Melanoregulin (MREG) in Homo sapiens [Q8N565]

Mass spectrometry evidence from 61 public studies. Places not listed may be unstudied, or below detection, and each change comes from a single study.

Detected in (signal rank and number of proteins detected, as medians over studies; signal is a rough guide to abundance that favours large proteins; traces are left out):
monocyte-derived mature dendritic cells (Homo sapiens with Human alphaherpesvirus 2) | rank 570 of 3900 (1 study)
monocyte-derived mature dendritic cells (Homo sapiens with Human alphaherpesvirus 1) | rank 800 of 3900 (1 study)
monocyte-derived mature dendritic cells | rank 1000 of 3900 (1 study)
COR-L24 cells | rank 1600 of 8500 (1 study)
T-REx-293 cells | rank 1900 of 8900 (1 study)
monocyte-derived macrophages | rank 1700 of 5100 (2 studies, 1600 to 1800)
colon organoids | rank 2200 of 7500 (1 study)
SK-MEL-28 cells | rank 3000 of 11000 (1 study)
limbal epithelial stem cells | rank 2400 of 4100 (1 study)
mature monocyte-derived dendritic cells (Homo sapiens with human herpesvirus 2) | rank 2600 of 3800 (1 study)
mature monocyte-derived dendritic cells (Homo sapiens with human herpesvirus 1) | rank 2600 of 3800 (1 study)
MCF7 cells | rank 3700 of 7200 (13 studies, middle half 2200 to 4300)
K029A cells | rank 3600 of 6600 (1 study)
colon goblet cells | rank 3800 of 6800 (1 study)
skin organoid epidermis | rank 4300 of 7100 (1 study)
LM2 cells | rank 4500 of 7400 (1 study)
transplanted colon organoids | rank 4400 of 6700 (1 study)
retinal pigment epithelium | rank 4700 of 7100 (1 study)
SK-MEL-2 cells | rank 5200 of 8000 (1 study)
SU.86.86 cells | rank 5200 of 7900 (1 study)
WM239A cells | rank 5000 of 7200 (1 study)
NCI-H2030 cells | rank 5300 of 7900 (1 study)
MEL202 R625G-DEG cells | rank 5400 of 7900 (1 study)
PANC-1 cells | rank 5700 of 8400 (1 study)
kidney endothelial cells | rank 5800 of 8500 (1 study)
1321N1 cells | rank 6500 of 11000 (1 study)
D283 Med cells | rank 6500 of 9600 (1 study)
HEK293 cells | rank 7600 of 11000 (1 study)

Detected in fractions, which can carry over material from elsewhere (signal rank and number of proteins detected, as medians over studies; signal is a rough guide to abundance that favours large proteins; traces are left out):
A549 cells, late endosomes (Homo sapiens with Influenza A virus) | rank 830 of 7200 (1 study)
SK-N-BE(2)-C cells, plasma membrane | rank 1000 of 4900 (1 study)
glioblastoma cells, mitochondria-associated membranes | rank 1700 of 7500 (1 study)

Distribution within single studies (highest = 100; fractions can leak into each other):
skin cancer cell lines 100, upper aerodigestive tract cancer cell lines 62, prostate cancer cell lines 42, pancreas cancer cell lines 41, down to haematopoietic and lymphoid cancer cell lines 20
MCF7 cells 100, LCC2 cells 82, HCC70 cells 40, HCC1954 cells 31, down to BT-549 cells 24
MCF7 cells 100, HCC1419 cells 49, T47D cells 44, HCC38 cells 44, down to MDA-MB-157 cells 27
G-361 cells 100, SK-MEL-1 cells 82, SK-MEL-3 cells 62, SH-4 cells 36, down to RPMI-7951 cells 6
COG-LL-356h cells 100, CCRF-SB cells 68, COG-LL-317 cells 60, COG-LL-355h cells 58, down to SUP-B15 cells 7
COR-L24 cells 100, SU.86.86 cells 7, KYSE-270 cells 1
MCF7 cells 100, SK-MEL-2 cells 22, NCI-H2030 cells 20

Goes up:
human A673 Ewing sarcoma cells | 3D culture vs 2D adherent culture, control shGFP cells | 1.3× (n=3)
primary B cells isolated from human peripheral blood and cultured | EBV infection (2 days) vs uninfected | 1.7× (n=3)
primary B cells isolated from human peripheral blood and cultured | EBV infection (4 days) vs uninfected | 1.9× (n=3)
primary B cells isolated from human peripheral blood and cultured | EBV infection (7 days) vs uninfected | 3.1× (n=3)
primary B cells isolated from human peripheral blood and cultured | EBV infection (14 days) vs uninfected | 3.6× (n=3)
primary B cells isolated from human peripheral blood and cultured | EBV infection (28 days) vs uninfected | 4.2× (n=3)
human Ff-I01 iPSCs differentiated into hepatocyte-like cells in 2D culture | day 13 of differentiation vs day 0 iPSCs | 3× (n=3)
human Ff-I01 iPSCs differentiated into hepatocyte-like cells in 2D culture | day 17 of differentiation vs day 0 iPSCs | 4.6× (n=2)
human Ff-I01 iPSCs differentiated into hepatocyte-like cells in 2D culture | day 21 of differentiation vs day 0 iPSCs | 3× (n=3)
human MCF-7 breast cancer cells | FGF2 (24 h) vs control | 1.7× (n=3)
mitochondria isolated from human MCF-7 cells | hypoxia (1% O2) vs normoxia | 2.4×
surface proteins of human monocyte-derived macrophages differentiated in culture from CD14+ blood monocytes | interleukin-4 (M2a polarisation) vs M-CSF-only control | 5× (n=2)
human OCI-Ly7 diffuse large B cell lymphoma cells | EZH2 inhibitor vs DMSO | 2.3× (n=4)
human PANC-1 pancreatic cancer cells | PRLX-93936 (500 nM, 10 h) vs DMSO | 1.8× (n=3)
human ReNcell neural stem cells differentiated into neurons | day 18 vs day 0 of neuronal induction, 2D culture | 2.6× (n=2)
human UM-Chor1 chordoma cells expressing Cas9 | TBXT-inhibiting DARPin D4 vs control DARPin E3_5, both with IGFBP3 knockout | 1.5× (n=3)

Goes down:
proliferative early-passage human IMR90 lung fibroblasts | Inflachromene (5 days) vs untreated | 1.9× (n=3)
H9 human embryonic stem cells differentiating into induced neurons by NGN2 induction | day 1 vs day 0 of neuronal differentiation | 2.3× (n=2)
H9 human embryonic stem cells differentiating into induced neurons by NGN2 induction | day 2 vs day 0 of neuronal differentiation | 2.4× (n=2)
H9 human embryonic stem cells differentiating into induced neurons by NGN2 induction | day 4 vs day 0 of neuronal differentiation | 4.8× (n=2)
H9 human embryonic stem cells differentiating into induced neurons by NGN2 induction | day 6 vs day 0 of neuronal differentiation | 3.7× (n=2); this study has 3 more such comparisons
human iPSC-derived cells carrying doxycycline-inducible NGN2, cultured feeder-free | day 7 of neuronal induction vs undifferentiated iPSCs | quantified only in iPSC (n=3)
human iPSC-derived cells carrying doxycycline-inducible NGN2, cultured feeder-free | day 14 of neuronal induction vs undifferentiated iPSCs | 2× (n=3)
human induced pluripotent stem cells 201B7 vs human dermal fibroblasts HDF1388 in culture | iPSC 201B7 vs parental dermal fibroblasts | 1.8× (n=3)
human iPSC-derived endothelial cells vs human induced pluripotent stem cells | iPSC-derived endothelial cells (day 21) vs undifferentiated iPSCs | 10× (n=3)
human K029A melanoma cells | chronic BRAF-inhibitor resistant vs parental, both DMSO-treated | 14× (n=3)
early-stage non-small cell lung cancer tumours | large cell neuroendocrine carcinoma vs adenocarcinoma | 1.5× (n=10)
human MCF7 breast cancer cells | tamoxifen-resistant (TAMR) vs parental, both serum-starved and unstimulated | 2× (n=3)
human NCI-H1944 lung adenocarcinoma cells | IFN-γ (24 h) vs no IFN-γ, both with negative control siRNA | 1.4× (n=3)
human NCI-H1944 lung adenocarcinoma cells | IFN-γ (48 h) vs no IFN-γ, both with negative control siRNA | 1.4× (n=3)
human NCI-H1944 lung adenocarcinoma cells | IFN-γ (24 h) vs no IFN-γ, both with PTP4A1 siRNA | 1.4× (n=3)
human NCI-H1944 lung adenocarcinoma cells | IFN-γ (48 h) vs no IFN-γ, both with PTP4A1 siRNA | 1.4× (n=3)
human ReNcell neural stem cells differentiated into neurons | day 3 vs day 0 of neuronal induction, 3D culture | 1.7× (n=2)
human induced pluripotent stem cell-derived retinal pigment epithelium monolayers | 48 h after enzymatic dissociation vs undissociated monolayer | 1.3× (n=3)

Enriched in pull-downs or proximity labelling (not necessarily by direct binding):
probe-labelled, click-enriched proteins from human PANC-1 cells overexpressing ZDHHC15 | ZDHHC15(Y184G) vs wild-type ZDHHC15, both labelled with 20-cPr probe | 2.4× (n=4)
probe-labelled, click-enriched proteins from human PANC-1 cells overexpressing ZDHHC20 | ZDHHC20(Y181G) vs wild-type ZDHHC20, both labelled with 18-Bz probe | quantified only in Y181G mutant (n=4)

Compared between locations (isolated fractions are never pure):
Homo sapiens A549 cells | late vs early endosomes, infected without amphotericin B | 6.4× higher (n=3)

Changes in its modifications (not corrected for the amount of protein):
S213 phosphorylation (Q8N565): human 5637 bladder cancer cells | hypoxia and glucose deprivation vs normoxia and glucose-replete | 2× lower (n=3)
S213 phosphorylation (Q8N565): human cardiac myocytes (HCM) in culture | 10% serum (10 min) vs untreated | 1.9× higher (n=4)
S213 phosphorylation (Q8N565): human MCF7 breast cancer cells | tamoxifen-resistant (TAMR) vs parental, both serum-starved and unstimulated | 3.2× lower (n=3)
S213 phosphorylation (Q8N565): human OVCAR5 ovarian cancer cells | cisplatin for 24 h vs untreated, V5 control cells | 2.5× lower (n=4)
S213 phosphorylation (Q8N565): human OVCAR5 ovarian cancer cells | cisplatin for 24 h vs untreated, V5-CT45 cells | 2.5× lower (n=4)
S213 phosphorylation (Q8N565): human retinal pigment epithelial cells | USP7 inhibitor (2 h) vs untreated | 1.6× lower (n=3)
S213 phosphorylation (Q8N565): human RPE1 epithelial cells | DYRK1B-SFB overexpression (doxycycline, 36 h) vs DYRK1B control line | 2.3× lower (n=2)
S213 phosphorylation (Q8N565): human RPE-1 retinal pigment epithelial cells | DYRK1A(WT)-SFB overexpression vs parental | 1.4× higher (n=4)
S213 phosphorylation (Q8N565): human pluripotent stem cells differentiating into cerebral organoids | 4 days vs 0 min of differentiation | 1.5× lower (n=4)